## Mus musculus Mau2, MAU2 chromatid cohesion factor homolog

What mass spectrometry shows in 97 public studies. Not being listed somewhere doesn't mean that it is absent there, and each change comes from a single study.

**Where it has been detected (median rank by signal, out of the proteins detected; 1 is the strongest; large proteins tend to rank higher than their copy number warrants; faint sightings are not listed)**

- Th17 cells | no. 1500 of 6000 (1 study)
- somites | no. 2300 of 7500 (1 study)
- anterior presomitic mesoderm | no. 2400 of 7500 (1 study)
- naive CD4+ T cells | no. 2000 of 4200 (2 studies, 1400 to 2600)
- posterior presomitic mesoderm | no. 2700 of 7400 (1 study)
- blood myeloid cells | no. 2600 of 6000 (1 study)
- spinal cord stem cell cultures | no. 3000 of 7700 (1 study)
- embryo head | no. 3000 of 7400 (1 study)
- activated CD4+ T cells | no. 2500 of 4600 (2 studies, 2400 to 2600)
- activated B cells | no. 3300 of 7800 (2 studies, 2500 to 4100)
- B cells | no. 3100 of 6800 (2 studies, 2700 to 3500)
- thymus | no. 3400 of 7900 (2 studies, 3000 to 3800)
- hepatoma cells | no. 3500 of 8600 (1 study)
- activated splenocytes | no. 2700 of 5000 (1 study)
- cortical neurons | no. 3000 of 6000 (1 study)
- MutuDC cells | no. 3200 of 6400 (1 study)
- testis | no. 3400 of 7200 (1 study)
- microglia | no. 3500 of 7400 (3 studies, 2800 to 5500)
- spleen B cells | no. 3100 of 5900 (2 studies, 2700 to 3600)
- immortalized bone marrow-derived macrophages | no. 2900 of 5100 (1 study)
- Th2 cells | no. 3500 of 7200 (2 studies, 2400 to 4600)
- bone marrow neutrophils | no. 2900 of 4200 (1 study)
- spinal cord macrophages | no. 4000 of 8400 (1 study)
- AML cells | no. 3400 of 5600 (1 study)
- MIN6 cells | no. 4200 of 8300 (1 study)
- liver | no. 3700 of 6300 (4 studies, 3000 to 4900)
- CD4+ T cells | no. 3900 of 7100 (6 studies, 2900 to 4800)
- CD8+ T cells | no. 3800 of 6800 (9 studies, middle half 3700 to 4700)
- Hepa 1-6 cells | no. 3700 of 6100 (2 studies, 3000 to 4400)
- retinal progenitor cells | no. 3300 of 4700 (1 study)
- mIMCD3 cells | no. 3500 of 5400 (1 study)
- cardiac outflow tract | no. 3900 of 6200 (1 study)
- lung fibroblasts | no. 4200 of 7100 (1 study)
- embryonic stem cells | no. 4300 of 7200 (6 studies, 3600 to 5200)
- muscle stem cells | no. 4200 of 6900 (1 study)
- BV-2 cells | no. 4600 of 8100 (1 study)
- cerebral cortex | no. 4800 of 8600 (1 study)
- embryonic fibroblasts | no. 4700 of 8200 (5 studies, 4100 to 5500)
- blood progenitor cells | no. 4800 of 8300 (1 study)
- T cells | no. 4100 of 6100 (3 studies, 2300 to 4200)
- glomeruli | no. 5300 of 9700 (1 study)
- cytotoxic T cells | no. 4400 of 6800 (2 studies, 4200 to 4500)
- γδT17 cells | no. 4200 of 6100 (1 study)
- primary neurons | no. 5100 of 9200 (1 study)
- colon epithelial cells | no. 4700 of 7700 (1 study)
- spleen | no. 4900 of 8300 (3 studies, 4200 to 5500)
- NIH-3T3 cells | no. 4500 of 6800 (1 study)
- lymph node T cells | no. 4700 of 7000 (1 study)
- jejunum | no. 5000 of 7600 (2 studies, 3400 to 6700)
- retina | no. 5100 of 7700 (1 study)
- IMG microglial cells | no. 5300 of 8100 (1 study)
- spermatogonia | no. 5000 of 7300 (1 study)

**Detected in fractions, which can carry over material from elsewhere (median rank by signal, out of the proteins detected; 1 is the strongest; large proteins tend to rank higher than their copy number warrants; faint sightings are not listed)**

- C2C12 cells, nucleus | no. 1300 of 5800 (1 study)
- embryonic stem cells, chromatin | no. 2100 of 7900 (1 study)

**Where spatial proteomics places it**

- nucleus | liver
- nuclear chromatin | E14TG2a cells
- chromatin | E14TG2a cells

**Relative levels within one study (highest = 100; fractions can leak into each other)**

- microglia 100, BV-2 cells 32, cultured microglia 12
- fractions of neural stem cells: nucleus 100, whole 17, cytosol 7

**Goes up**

- mouse embryonic fibroblasts and early iPSC colonies during reprogramming with Yamanaka factors | CYLD-deficient vs wild-type, day 3 of reprogramming | 1.9× (n=3)
- intestinal epithelial cells isolated from the colon of mice | wild-type Citrobacter rodentium infection vs uninfected | 1.4× (n=2)
- liver of male C57BL/6 mice | NPLC0393 vs no NPLC0393, both with CCl4 | 1.3× (n=3)
- sorted male germ cells from mouse testis | zygotene vs leptotene spermatocytes | 3.5× (n=3)

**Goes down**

- primary B cells from mouse lymph nodes, activated in culture | LPS + IL-4 stimulation vs naive | 2.2× (n=3)
- primary B cells from mouse lymph nodes | activated vs naive | 3.7× (n=3)
- B cells purified from lymph nodes of adult C57BL/6 mice | anti-CD40 + IL-4 (40 h) vs naive | 1.6× (n=3)
- B cells purified from lymph nodes of adult C57BL/6 mice | anti-IgM (40 h) vs naive | 1.6× (n=3)
- B cells purified from lymph nodes of adult C57BL/6 mice | anti-IgM + anti-CD40 (40 h) vs naive | 1.6× (n=3)
- B cells purified from lymph nodes of adult C57BL/6 mice | anti-IgM + anti-CD40 + IL-4 (40 h) vs naive | 2× (n=3)
- B cells purified from lymph nodes of adult C57BL/6 mice | anti-IgM + IL-4 (40 h) vs naive | 1.9× (n=3)
- membrane fraction of bone marrow cells from INR leukemic mice co-cultured with bone marrow endothelial cells | Compound 27 Elovl1 inhibitor (7 days) vs vehicle | 1.9× (n=3)
- immortalized adult-derived mouse microglial (IMG) cells | LPS (24 h) vs untreated, in wild type cells | 1.5× (n=3)
- kidney of C57BL/6J mice | 4 weeks vs 1 week of age | 1.6× (n=10)
- liver of mice | advanced NASH (fibrotic) vs normal | 9.4× (n=8)
- CD11b-positive microglia isolated from cerebrum of mice | APP NL-G-F knock-in vs wild type, 12 months old | 2.1× (n=3)
- subcutaneous white adipose tissue of male C57BL/6J mice | cold (5 °C) vs thermoneutral (30 °C), 3 weeks | quantified only in sWAT thermoneutral (n=5)

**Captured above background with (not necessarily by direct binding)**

- anti-HA pull-downs from mouse B3 pre-B cells | HA-IKZF1 wild-type pull-down vs control cells pull-down | 32× (n=3)
- biotin-phenol proximity-labeled streptavidin pull-downs from AAV-infected primary mouse cortical neurons | APEX2-CDK3 proximity labeling vs control AAV | 3.4× (n=3)
- streptavidin pull-downs of biotin-tetrazine clicked proteins from mouse DC2.4 dendritic cells | 10 µM sterculic acid vs vehicle, no LPS | 2.1× (n=3)
- streptavidin pull-downs of biotin-tetrazine clicked proteins from mouse DC2.4 dendritic cells | 10 µM sterculic acid vs vehicle, both after 100 ng/mL LPS for 24 h | 3.4× (n=3)
- anti-PROX1 and control IgG chromatin pull-downs from crosslinked nuclear extracts of liver of adult C57BL/6N mice | PROX1 pull-down vs control IgG | quantified only in PROX1 (n=4)

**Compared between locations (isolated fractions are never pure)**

- Mus musculus nuclear extract | kidney vs liver, ZT7 | 2× lower (n=3)
- mouse neural stem cells | nucleus vs whole cell input | 5.8× higher (n=4)
- mouse neural stem cells | nucleus vs cytosol | 15× higher (n=4)